## Proteome changes in Lsd1 knockout versus wild-type mouse embryonic stem cells

LSD1 (KDM1A) is a histone H3K4 demethylase that represses genes as part of corepressor complexes. It also stabilises the DNA-methylation machinery, including DNMT1 and its partner UHRF1; this study traces that role to its scaffolding function rather than its demethylase activity. CCE mouse embryonic stem cells with Lsd1 disrupted by CRISPR–Cas9 were compared with the parental wild-type cells, both grown in serum and LIF.

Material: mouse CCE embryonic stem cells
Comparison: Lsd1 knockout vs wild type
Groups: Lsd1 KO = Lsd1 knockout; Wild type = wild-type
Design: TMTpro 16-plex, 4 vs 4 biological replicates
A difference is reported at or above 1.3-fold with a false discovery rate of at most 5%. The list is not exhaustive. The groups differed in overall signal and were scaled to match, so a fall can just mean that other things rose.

Of 5731 proteins tested, 191 were higher and 92 lower in “Lsd1 KO” than in “Wild type”.

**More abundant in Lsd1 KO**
Gene name	Accession	Name	Fold change	Same direction in	q
Zscan4c	Q80VJ6	Zinc finger and SCAN domain containing protein 4C	3.7×	4/4	0.003
Mypn	Q5DTJ9	Myopalladin	3.4×	4/4	9e-05
Grhl2	Q8K5C0	Grainyhead-like protein 2 homolog	3.2×	4/4	0.006
Ptgr1	Q91YR9	Prostaglandin reductase 1	3.2×	4/4	8e-05
Calcoco2	A2A6M5	Calcium-binding and coiled-coil domain-containing protein 2	3.1×	4/4	0.0002
Arhgdib	Q61599	Rho GDP-dissociation inhibitor 2	3×	4/4	0.005
Grb10	Q60760	Growth factor receptor-bound protein 10	3×	4/4	7e-06
Smpdl3b	P58242	Acid sphingomyelinase-like phosphodiesterase 3b	2.8×	4/4	1e-05
P2rx3	Q3UR32	P2X purinoceptor 3	2.8×	4/4	2e-05
Zscan4f	Q3URS2	Zinc finger and SCAN domain containing protein 4F	2.8×	4/4	0.005
Anxa1	P10107	Annexin A1	2.7×	4/4	2e-05
L3hypdh	Q9CXA2	Trans-L-3-hydroxyproline dehydratase	2.7×	4/4	0.0004
Idh1	O88844	Isocitrate dehydrogenase [NADP] cytoplasmic	2.5×	4/4	9e-06
Atp9a	O70228	Probable phospholipid-transporting ATPase IIA	2.5×	4/4	0.001
Rbm20	Q3UQS8	RNA-binding protein 20	2.3×	4/4	0.003
Fxyd6	Q9D164	FXYD domain-containing ion transport regulator 6	2.3×	4/4	0.0003
Vwa5a	Q99KC8	von Willebrand factor A domain-containing protein 5A	2.3×	4/4	0.0005
Itgb5	O70309	Integrin beta-5	2.1×	4/4	0.0004
Rasip1	Q3U0S6	Ras-interacting protein 1	2.1×	4/4	0.02
Fhl1	P97447	Four and a half LIM domains protein 1	2.1×	4/4	0.001
Epcam	Q99JW5	Epithelial cell adhesion molecule	2×	4/4	0.001
Bag3	Q9JLV1	BAG family molecular chaperone regulator 3	2×	4/4	0.001
Fabp5	Q05816	Fatty acid-binding protein 5	2×	4/4	0.0001
Eng	Q63961	Endoglin	2×	4/4	0.002
Eps8	Q08509	Epidermal growth factor receptor kinase substrate 8	2×	4/4	2e-05
Myo1d	Q5SYD0	Unconventional myosin-Id	2×	4/4	0.005
Mmrn2	A6H6E2	Multimerin-2	1.9×	4/4	0.0009
Anxa3	O35639	Annexin A3	1.9×	4/4	0.01
Rhox5	P52651	Homeobox protein Rhox5	1.9×	4/4	0.002
Bst2	Q8R2Q8	Bone marrow stromal antigen 2	1.9×	4/4	0.0001
Rnf111	Q99ML9	E3 ubiquitin-protein ligase Arkadia	1.9×	3/3	0.009
Smyd3	Q9CWR2	Histone-lysine N-methyltransferase SMYD3	1.9×	4/4	0.0006
Hormad1	Q9D5T7	HORMA domain-containing protein 1	1.8×	4/4	0.02
Dnajc6	Q80TZ3	Auxilin	1.8×	4/4	5e-05
Lire1	P11260	LINE-1 retrotransposable element ORF1 protein	1.8×	4/4	0.03
Tdrp	Q8C5P7	Testis development-related protein	1.8×	4/4	0.0001
Acyp2	P56375	Acylphosphatase-2	1.8×	4/4	6e-05
Gldc	Q91W43	Glycine dehydrogenase (decarboxylating), mitochondrial	1.8×	4/4	2e-05
Mapt	P10637	Microtubule-associated protein tau	1.8×	4/4	0.009
Akr1b7	P21300	Aldo-keto reductase family 1 member B7	1.7×	4/4	0.001
S100a11	P50543	Protein S100-A11	1.7×	4/4	0.0007
Lamc2	Q61092	Laminin subunit gamma-2	1.7×	4/4	0.0005
Tpm4	Q6IRU2	Tropomyosin alpha-4 chain	1.7×	4/4	0.001
Pecam1	Q08481	Platelet endothelial cell adhesion molecule	1.7×	4/4	0.004
Robo1	O89026	Roundabout homolog 1	1.7×	4/4	0.0005
Myadm	O35682	Myeloid-associated differentiation marker	1.7×	4/4	0.007
Stk31	Q99MW1	Serine/threonine-protein kinase 31	1.7×	4/4	0.001
Arhgap8	Q9CXP4	Rho GTPase-activating protein 8	1.7×	4/4	0.0002
Slc27a2	O35488	Long-chain fatty acid transport protein 2	1.7×	4/4	0.005
Gsdmd	Q9D8T2	Gasdermin-D	1.7×	4/4	0.0003
Tagln3	Q9R1Q8	Transgelin-3	1.7×	4/4	0.008
Akr1b8	P45377	Aldose reductase-related protein 2	1.7×	4/4	0.0007
Sgpp1	Q9JI99	Sphingosine-1-phosphate phosphatase 1	1.6×	4/4	0.003
Sncg	Q9Z0F7	Gamma-synuclein	1.6×	4/4	0.004
Idh2	P54071	Isocitrate dehydrogenase [NADP], mitochondrial	1.6×	4/4	0.0005
Nqo1	Q64669	NAD(P)H dehydrogenase [quinone] 1	1.6×	4/4	0.0002
Obi1	Q8K2Y0	ORC ubiquitin ligase 1	1.6×	4/4	0.01
Stmn2	P55821	Stathmin-2	1.6×	4/4	0.0005
Lama5	Q61001	Laminin subunit alpha-5	1.6×	4/4	0.0003
Acaa2	Q8BWT1	3-ketoacyl-CoA thiolase, mitochondrial	1.6×	4/4	2e-05
Gls2	Q571F8	Glutaminase liver isoform, mitochondrial	1.6×	4/4	0.0006
Snta1	Q61234	Alpha-1-syntrophin	1.6×	4/4	0.008
Mme	Q61391	Neprilysin	1.6×	4/4	0.006
Slc25a20	Q9Z2Z6	Mitochondrial carnitine/acylcarnitine carrier protein	1.6×	4/4	0.001
Asah1	Q9WV54	Acid ceramidase	1.6×	4/4	0.0006
Echdc2	Q3TLP5	Enoyl-CoA hydratase domain-containing protein 2, mitochondrial	1.6×	4/4	0.0003
Dtnb	O70585	Dystrobrevin beta	1.6×	4/4	0.004
Uchl1	Q9R0P9	Ubiquitin carboxyl-terminal hydrolase isozyme L1	1.6×	4/4	0.0001
Fam25a	Q8CF02	Protein FAM25A	1.6×	4/4	0.007
Folr1	P35846	Folate receptor alpha	1.5×	4/4	0.005
Znf148	Q61624	Zinc finger protein 148	1.5×	4/4	0.03
Pkd2	O35245	Polycystin-2	1.5×	4/4	0.001
Klhl13	Q80TF4	Kelch-like protein 13	1.5×	4/4	0.0006
Scrn1	Q9CZC8	Secernin-1	1.5×	4/4	0.006
Myo6	Q64331	Unconventional myosin-VI	1.5×	4/4	0.03
Cep250	Q60952	Centrosome-associated protein CEP250	1.5×	4/4	0.002
Tmlhe	Q91ZE0	Trimethyllysine dioxygenase, mitochondrial	1.5×	4/4	0.003
Septin10	Q8C650	Septin-10	1.5×	4/4	0.0009
Fstl1	Q62356	Follistatin-related protein 1	1.5×	4/4	0.03
Hm13	Q9D8V0	Signal peptide peptidase	1.5×	4/4	0.008
Nradd	Q8CJ26	Death domain-containing membrane protein NRADD	1.5×	4/4	0.0003
Fnbp1	Q80TY0	Formin-binding protein 1	1.5×	4/4	0.05
Dhrs7	Q9CXR1	Dehydrogenase/reductase SDR family member 7	1.5×	4/4	0.001
Stmn1	P54227	Stathmin	1.5×	4/4	0.001
Me1	P06801	NADP-dependent malic enzyme	1.5×	4/4	0.0005
Fry	E9Q8I9	Protein furry homolog	1.5×	4/4	0.004
Susd2	Q9DBX3	Sushi domain-containing protein 2	1.5×	4/4	0.0001
Klhl9	Q6ZPT1	Kelch-like protein 9	1.5×	4/4	0.0009
Npl	Q9DCJ9	N-acetylneuraminate lyase	1.5×	4/4	0.001
Znf185	Q62394	Zinc finger protein 185	1.5×	4/4	0.002
Bpnt2	Q80V26	Golgi-resident adenosine 3',5'-bisphosphate 3'-phosphatase	1.5×	4/4	0.0003
H6pd	Q8CFX1	GDH/6PGL endoplasmic bifunctional protein	1.5×	4/4	0.0002
Gusb	P12265	Beta-glucuronidase	1.5×	4/4	0.009
Shroom3	Q9QXN0	Protein Shroom3	1.5×	4/4	0.03
Nck2	O55033	Cytoplasmic protein NCK2	1.5×	4/4	0.02
Lmbrd1	Q8K0B2	Lysosomal cobalamin transport escort protein LMBD1	1.5×	4/4	0.01
Bicd1	Q8BR07	Protein bicaudal D homolog 1	1.5×	4/4	0.004
Chka	O54804	Choline kinase alpha	1.5×	4/4	0.004
Dclk2	Q6PGN3	Serine/threonine-protein kinase DCLK2	1.5×	4/4	0.02
Ano6	Q6P9J9	Anoctamin-6	1.5×	4/4	0.001
Ank2	Q8C8R3	Ankyrin-2	1.5×	4/4	0.0005
Ercc4	Q9QZD4	DNA repair endonuclease XPF	1.5×	4/4	0.0009
Diaph3	Q9Z207	Protein diaphanous homolog 3	1.5×	4/4	0.002
Ppp3ca	P63328	Protein phosphatase 3 catalytic subunit alpha	1.5×	4/4	0.003
Itgav	P43406	Integrin alpha-V	1.4×	4/4	0.0006
Bin1	O08539	Myc box-dependent-interacting protein 1	1.4×	4/4	0.007
Bin2	D3Z6Q9	Bridging integrator 2	1.4×	4/4	0.003
Hsdl1	Q8BTX9	Inactive hydroxysteroid dehydrogenase-like protein 1	1.4×	4/4	0.005
Shroom2	A2ALU4	Protein Shroom2	1.4×	4/4	0.004
Ccdc43	Q9CR29	Coiled-coil domain-containing protein 43	1.4×	4/4	0.001
Dctpp1	Q9QY93	dCTP pyrophosphatase 1	1.4×	4/4	0.04
Fam234b	Q8BYI8	Protein FAM234B	1.4×	4/4	0.01
Khdc3	Q9CWU5	KH domain-containing protein 3	1.4×	4/4	0.02
Myl12b	Q3THE2	Myosin regulatory light chain 12B	1.4×	4/4	0.05
Crabp1	P62965	Cellular retinoic acid-binding protein 1	1.4×	4/4	0.002
Zc3hav1	Q3UPF5	Zinc finger CCCH-type antiviral protein 1	1.4×	4/4	0.002
Mbnl2	Q8C181	Muscleblind-like protein 2	1.4×	4/4	0.0002
Pdlim1	O70400	PDZ and LIM domain protein 1	1.4×	4/4	0.003
Gprasp1	Q5U4C1	G-protein coupled receptor-associated sorting protein 1	1.4×	4/4	0.003
Afap1	Q80YS6	Actin filament-associated protein 1	1.4×	4/4	0.008
Nodal	P43021	Nodal	1.4×	4/4	0.02
Mical1	Q8VDP3	[F-actin]-monooxygenase MICAL1	1.4×	4/4	0.001
Stmn3	O70166	Stathmin-3	1.4×	4/4	0.02
Map7d2	A2AG50	MAP7 domain-containing protein 2	1.4×	4/4	0.03
Hebp1	Q9R257	Heme-binding protein 1	1.4×	4/4	0.0003
Ikbip	Q9DBZ1	Inhibitor of nuclear factor kappa-B kinase-interacting protein	1.4×	4/4	0.005
Arhgef6	Q8K4I3	Rho guanine nucleotide exchange factor 6	1.4×	4/4	0.002
Gcna	A0A1D9BZF0	Germ cell nuclear acidic protein	1.4×	4/4	0.04
Hspa13	Q8BM72	Heat shock 70 kDa protein 13	1.4×	4/4	0.001
Atp6v1g1	Q9CR51	V-type proton ATPase subunit G 1	1.4×	4/4	0.007
Ccpg1	Q640L3	Cell cycle progression protein 1	1.4×	4/4	0.01
Lrch2	Q3UMG5	Leucine-rich repeat and calponin homology domain-containing protein 2	1.4×	4/4	0.04
B3glct	Q8BHT6	Beta-1,3-glucosyltransferase	1.4×	4/4	0.001
Arih2	Q9Z1K6	E3 ubiquitin-protein ligase ARIH2	1.4×	4/4	0.0005
Slc38a4	Q8R1S9	Sodium-coupled neutral amino acid transporter 4	1.4×	4/4	0.01
Syce1	Q9D495	Synaptonemal complex central element protein 1	1.4×	4/4	0.02
Mageb16	Q9CWV4	Melanoma-associated antigen B16	1.4×	4/4	0.04
Manba	Q8K2I4	Beta-mannosidase	1.4×	4/4	0.006
Wnk3	Q80XP9	Serine/threonine-protein kinase WNK3	1.4×	4/4	0.0009
Parp9	Q8CAS9	Protein mono-ADP-ribosyltransferase PARP9	1.4×	4/4	0.002
Tesc	Q9JKL5	Calcineurin B homologous protein 3	1.4×	4/4	0.01
Mtmr7	Q9Z2C9	Phosphatidylinositol-3-phosphate phosphatase MTMR7	1.4×	4/4	0.0003
Rex1bd	Q9CYZ6	Required for excision 1-B domain-containing protein	1.4×	4/4	0.007
Wwc2	Q6NXJ0	Protein WWC2	1.4×	4/4	0.002
Sh2b3	O09039	SH2B adapter protein 3	1.4×	4/4	0.01
Iqcj-Schip1	A0A088MLT8	IQCJ-SCHIP1 readthrough transcript protein	1.4×	4/4	0.007
Casp8	O89110	Caspase-8	1.4×	4/4	0.01
Mtap	Q9CQ65	S-methyl-5'-thioadenosine phosphorylase	1.4×	4/4	0.0003
Htatip2	Q9Z2G9	Protein HTATIP2	1.4×	4/4	0.004
Renbp	P82343	N-acylglucosamine 2-epimerase	1.4×	4/4	0.0006
Abcg2	Q7TMS5	Broad substrate specificity ATP-binding cassette transporter ABCG2	1.4×	4/4	0.01
Tmem38b	Q9DAV9	Trimeric intracellular cation channel type B	1.4×	4/4	0.003
Cdc42bpg	Q80UW5	Serine/threonine-protein kinase MRCK gamma	1.4×	4/4	0.02
Tagln2	Q9WVA4	Transgelin-2	1.4×	4/4	0.008
Hmgn5	Q9JL35	High mobility group nucleosome-binding domain-containing protein 5	1.4×	4/4	0.03
Ggh	Q9Z0L8	Gamma-glutamyl hydrolase	1.4×	4/4	0.005
Xxylt1	Q3U4G3	Xyloside xylosyltransferase 1	1.4×	4/4	0.005
Rufy3	Q9D394	Protein RUFY3	1.3×	4/4	0.003
Dhtkd1	A2ATU0	2-oxoadipate dehydrogenase complex component E1	1.3×	4/4	0.0007
Cdkn2aipnl	Q9D211	CDKN2AIP N-terminal-like protein	1.3×	4/4	0.04
Emb	P21995	Embigin	1.3×	4/4	0.03
Sh3pxd2a	O89032	SH3 and PX domain-containing protein 2A	1.3×	4/4	0.008
Gtf2a1	Q99PM3	Transcription initiation factor IIA subunit 1	1.3×	4/4	0.005
Phf21a	Q6ZPK0	PHD finger protein 21A	1.3×	4/4	0.03
Vezt	Q3ZK22	Vezatin	1.3×	4/4	0.008
Plod2	Q9R0B9	Procollagen-lysine,2-oxoglutarate 5-dioxygenase 2	1.3×	4/4	0.03
Stat6	P52633	Signal transducer and transcription activator 6	1.3×	4/4	0.03
Dpy19l4	A2AJQ3	Probable C-mannosyltransferase DPY19L4	1.3×	4/4	0.02
Lrp2	A2ARV4	Low-density lipoprotein receptor-related protein 2	1.3×	4/4	0.0008
Ercc1	P07903	DNA excision repair protein ERCC-1	1.3×	4/4	0.006
Pik3r1	P26450	Phosphatidylinositol 3-kinase regulatory subunit alpha	1.3×	4/4	0.02
Cast	P51125	Calpastatin	1.3×	4/4	0.0008
Rpe	Q8VEE0	Ribulose-phosphate 3-epimerase	1.3×	4/4	0.006
Dock11	A2AF47	Dedicator of cytokinesis protein 11	1.3×	4/4	0.01
Ppp3cb	P48453	Serine/threonine-protein phosphatase 2B catalytic subunit beta isoform	1.3×	4/4	0.05
Epb41l1	Q9Z2H5	Band 4.1-like protein 1	1.3×	4/4	0.0008
Glrx	Q9QUH0	Glutaredoxin-1	1.3×	4/4	0.004
Pygb	Q8CI94	Glycogen phosphorylase, brain form	1.3×	4/4	0.002
Sh3d19	Q91X43	SH3 domain-containing protein 19	1.3×	4/4	0.003
Anxa7	Q07076	Annexin A7	1.3×	4/4	0.005
Gprasp2	Q8BUY8	G-protein coupled receptor-associated sorting protein 2	1.3×	4/4	0.02
Dgke	Q9R1C6	Diacylglycerol kinase epsilon	1.3×	4/4	0.005
Rbm47	Q91WT8	RNA-binding protein 47	1.3×	4/4	0.005
Myl6	Q60605	Myosin light polypeptide 6	1.3×	4/4	0.05
Cers2	Q924Z4	Ceramide synthase 2	1.3×	4/4	0.02
Clta	O08585	Clathrin light chain A	1.3×	4/4	0.009
Iqgap1	Q9JKF1	Ras GTPase-activating-like protein IQGAP1	1.3×	4/4	0.001
Iqgap2	Q3UQ44	Ras GTPase-activating-like protein IQGAP2	1.3×	4/4	0.005
Fbxl20	Q9CZV8	F-box/LRR-repeat protein 20	1.3×	4/4	0.02
Msra	Q9D6Y7	Mitochondrial peptide methionine sulfoxide reductase	1.3×	4/4	0.02
Stx7	O70439	Syntaxin-7	1.3×	4/4	0.03

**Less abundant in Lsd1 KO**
Symbol	Accession	Name	Fold change	Same direction in	q
Cotl1	Q9CQI6	Coactosin-like protein	2.6×	4/4	9e-06
Ass1	P16460	Argininosuccinate synthase	2.3×	4/4	0.0001
Srebf2	Q3U1N2	Sterol regulatory element-binding protein 2	2.2×	4/4	0.007
Nek4	Q9Z1J2	Serine/threonine-protein kinase Nek4	2.2×	4/4	0.002
Ice2	Q3UZ18	Little elongation complex subunit 2	2.1×	4/4	0.03
Gbx2	P48031	Homeobox protein GBX-2	2×	4/4	7e-05
Scd2	P13011	Stearoyl-CoA desaturase 2	2×	4/4	0.02
Rnf181	Q9CY62	E3 ubiquitin-protein ligase RNF181	1.9×	4/4	0.0003
Apobec2	Q9WV35	C->U-editing enzyme APOBEC-2	1.9×	4/4	0.0003
Ankrd10	Q99LW0	Ankyrin repeat domain-containing protein 10	1.9×	4/4	0.001
Castor1	Q9CWQ8	Cytosolic arginine sensor for mTORC1 subunit 1	1.9×	4/4	0.002
Mogs	Q80UM7	Mannosyl-oligosaccharide glucosidase	1.8×	4/4	0.0005
Tgm2	P21981	Protein-glutamine gamma-glutamyltransferase 2	1.8×	4/4	0.0006
Hmces	Q8R1M0	Abasic site processing protein HMCES	1.8×	4/4	0.0001
Uhrf1	Q8VDF2	E3 ubiquitin-protein ligase UHRF1	1.8×	4/4	0.04
Afg2b	A0A7N9VSG0	ATPase family gene 2 protein homolog B	1.8×	4/4	0.008
Upp1	P52624	Uridine phosphorylase 1	1.7×	4/4	0.0002
Alms1	Q8K4E0	Centrosome-associated protein ALMS1	1.7×	4/4	0.002
Slc2a1	P17809	Solute carrier family 2, facilitated glucose transporter member 1	1.7×	4/4	0.001
Ldha	P06151	L-lactate dehydrogenase A chain	1.7×	4/4	0.0006
Lama1	P19137	Laminin subunit alpha-1	1.6×	4/4	0.002
Nfkb1	P25799	Nuclear factor NF-kappa-B p105 subunit	1.6×	4/4	0.0001
Atp5f1e	P56382	ATP synthase F(1) complex subunit epsilon, mitochondrial	1.6×	4/4	0.002
Ahctf1	Q8CJF7	Protein ELYS	1.6×	4/4	0.03
Nos3	P70313	Nitric oxide synthase 3	1.6×	4/4	0.001
Gcfc2	Q8BKT3	Intron Large complex component GCFC2	1.6×	4/4	0.001
Ppp1r18	Q8BQ30	Phostensin	1.6×	4/4	0.009
Lgals1	P16045	Galectin-1	1.6×	4/4	0.001
Zcchc3	Q8BPK2	Zinc finger CCHC domain-containing protein 3	1.5×	4/4	0.05
Cadm4	Q8R464	Cell adhesion molecule 4	1.5×	4/4	0.001
Mtcl3	Q6NZL0	Microtubule cross-linking factor 3	1.5×	4/4	0.002
Arvcf	P98203	Splicing regulator ARVCF	1.5×	4/4	0.004
Arid3a	Q62431	AT-rich interactive domain-containing protein 3A	1.5×	4/4	0.008
Suclg2	Q9Z2I8	Succinate--CoA ligase [GDP-forming] subunit beta, mitochondrial	1.5×	4/4	0.0001
Tppp3	Q9CRB6	Tubulin polymerization-promoting protein family member 3	1.5×	4/4	0.0002
Mthfd2	P18155	Bifunctional methylenetetrahydrofolate dehydrogenase/cyclohydrolase, mitochondrial	1.5×	4/4	6e-05
Rps28	P62858	Small ribosomal subunit protein eS28	1.5×	4/4	0.03
Mif	P34884	Macrophage migration inhibitory factor	1.5×	4/4	0.007
Pgk1	P09411	Phosphoglycerate kinase 1	1.5×	4/4	0.001
Tdh	Q8K3F7	L-threonine 3-dehydrogenase, mitochondrial	1.5×	4/4	0.005
Wdr74	Q8VCG3	WD repeat-containing protein 74	1.5×	4/4	0.008
Dcaf12l2	Q8BGW4	DDB1- and CUL4-associated factor 12-like protein 2	1.5×	4/4	0.01
Zc3h12a	Q5D1E7	Endoribonuclease ZC3H12A	1.5×	4/4	0.004
Tbc1d24	Q3UUG6	TBC1 domain family member 24	1.5×	4/4	0.001
Obsl1	D3YYU8	Obscurin-like protein 1	1.5×	4/4	0.0003
Scnm1	Q8K136	Sodium channel modifier 1	1.5×	4/4	0.003
Clip1	Q922J3	CAP-Gly domain-containing linker protein 1	1.4×	4/4	0.002
Kif7	B7ZNG0	Kinesin-like protein KIF7	1.4×	4/4	0.002
Spr	Q64105	Sepiapterin reductase	1.4×	4/4	0.004
Rcor2	Q8C796	REST corepressor 2	1.4×	4/4	0.0001
Ngly1	Q9JI78	Peptide-N(4)-(N-acetyl-beta-glucosaminyl)asparagine amidase	1.4×	4/4	0.01
Dpysl4	O35098	Dihydropyrimidinase-related protein 4	1.4×	4/4	0.01
Rrp1	P56183	Ribosomal RNA processing protein 1 homolog A	1.4×	4/4	0.03
Slc39a4	Q78IQ7	Zinc transporter ZIP4	1.4×	4/4	0.008
Itpka	Q8R071	Inositol-trisphosphate 3-kinase A	1.4×	4/4	0.007
Ybx1	P62960	Y-box-binding protein 1	1.4×	4/4	0.04
Ybx3	Q9JKB3	Y-box-binding protein 3	1.4×	4/4	0.03
Cct6a	P80317	T-complex protein 1 subunit zeta	1.4×	4/4	0.001
Hk2	O08528	Hexokinase-2	1.4×	4/4	0.0005
Impdh1	P50096	Inosine-5'-monophosphate dehydrogenase 1	1.4×	4/4	0.007
Dctn1	O08788	Dynactin subunit 1	1.4×	4/4	0.0003
Q9D937	Q9D937	Uncharacterized protein C11orf98 homolog	1.4×	4/4	0.03
Ubr7	Q8BU04	Putative E3 ubiquitin-protein ligase UBR7	1.4×	4/4	0.001
Plod1	Q9R0E2	Procollagen-lysine,2-oxoglutarate 5-dioxygenase 1	1.4×	4/4	0.002
Suclg1	Q9WUM5	Succinate--CoA ligase [ADP/GDP-forming] subunit alpha, mitochondrial	1.4×	4/4	0.001
Khnyn	Q80U38	Protein KHNYN	1.4×	4/4	0.01
Aldh2	P47738	Aldehyde dehydrogenase, mitochondrial	1.4×	4/4	0.001
Gnl3	Q8CI11	Guanine nucleotide-binding protein-like 3	1.4×	4/4	0.04
Fscn1	Q61553	Fascin	1.3×	4/4	0.02
Mvd	Q99JF5	Diphosphomevalonate decarboxylase	1.3×	4/4	0.006
Mtrf1	Q8K126	Peptide chain release factor 1, mitochondrial	1.3×	4/4	0.002
Niban2	Q8R1F1	Protein Niban 2	1.3×	4/4	0.002
Aldh1b1	Q9CZS1	Aldehyde dehydrogenase X, mitochondrial	1.3×	4/4	0.001
Mat1a	Q91X83	S-adenosylmethionine synthase isoform type-1	1.3×	4/4	0.008
Elmo2	Q8BHL5	Engulfment and cell motility protein 2	1.3×	4/4	0.03
Nob1	Q8BW10	RNA-binding protein NOB1	1.3×	4/4	0.02
Aprt	P08030	Adenine phosphoribosyltransferase	1.3×	4/4	0.004
Agrn	A2ASQ1	Agrin	1.3×	4/4	0.02
Igfbp2	P47877	Insulin-like growth factor-binding protein 2	1.3×	4/4	0.04
Cct3	P80318	T-complex protein 1 subunit gamma	1.3×	4/4	0.001
Hspa12a	Q8K0U4	Heat shock 70 kDa protein 12A	1.3×	4/4	0.01
Isyna1	Q9JHU9	Inositol-3-phosphate synthase 1	1.3×	4/4	0.0008
Plcb3	P51432	1-phosphatidylinositol 4,5-bisphosphate phosphodiesterase beta-3	1.3×	4/4	0.003
Gfpt2	Q9Z2Z9	Glutamine--fructose-6-phosphate aminotransferase [isomerizing] 2	1.3×	4/4	0.001
Fam241b	Q9D882	Protein FAM241B	1.3×	4/4	0.03
Mrm3	Q5ND52	rRNA methyltransferase 3, mitochondrial	1.3×	4/4	0.03
Sdhb	Q9CQA3	Succinate dehydrogenase [ubiquinone] iron-sulfur subunit, mitochondrial	1.3×	4/4	0.002
Pabpc1	P29341	Polyadenylate-binding protein 1	1.3×	4/4	0.04
Kdm1a	Q6ZQ88	Lysine-specific histone demethylase 1A	1.3×	4/4	0.0007
Igsf3	Q6ZQA6	Immunoglobulin superfamily member 3	1.3×	4/4	0.03
Kdm3a	Q6PCM1	Lysine-specific demethylase 3A	1.3×	4/4	0.004
Smyd5	Q3TYX3	Protein-lysine N-trimethyltransferase SMYD5	1.3×	4/4	0.001

Zscan4c and Zscan4f, markers of the rare two-cell-like state that LSD1 normally keeps silent, are among the most increased proteins. UHRF1 is lower, in line with reduced stability of the DNA-methylation machinery without LSD1. LSD1 itself is only modestly reduced, which is typical of ratio compression in isobaric labelling; the knockout is a single edited clone.